DDC1 (DNA damage checkpoint protein 1) in Saccharomyces cerevisiae [Q08949]

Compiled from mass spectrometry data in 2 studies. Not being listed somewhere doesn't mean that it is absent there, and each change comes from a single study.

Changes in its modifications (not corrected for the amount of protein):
* S213 phosphorylation (Q08949): Saccharomyces cerevisiae cells grown in SD medium; 8 days of starvation vs exponential growth, both untreated: 2.4× lower (n=3)
* S213 phosphorylation (Q08949): Saccharomyces cerevisiae cells grown in SD medium; heat shock vs exponential growth, both untreated: 4.3× higher (n=3)
* S469 phosphorylation (Q08949): Saccharomyces cerevisiae wild-type cells grown in synthetic dextrose complete medium; nitrogen starvation vs exponential growth, wild type: 2.8× lower (n=6)
* S495 phosphorylation (Q08949): Saccharomyces cerevisiae cells grown in SD medium; 8 days of starvation vs exponential growth, both untreated: 3.5× lower (n=3)
* S495 phosphorylation (Q08949): Saccharomyces cerevisiae cells grown in SD medium; heat shock vs exponential growth, both untreated: quantified only in exponential untreated (n=3)
* S495 phosphorylation (Q08949): Saccharomyces cerevisiae wild-type cells grown in synthetic dextrose complete medium; nitrogen starvation vs exponential growth, wild type: 3.4× lower (n=6)
* T444 phosphorylation (Q08949): Saccharomyces cerevisiae wild-type cells grown in synthetic dextrose complete medium; nitrogen starvation vs exponential growth, wild type: 3.7× lower (n=6)
* T602 phosphorylation (Q08949): Saccharomyces cerevisiae wild-type cells grown in synthetic dextrose complete medium; nitrogen starvation vs exponential growth, wild type: 1.6× lower (n=6)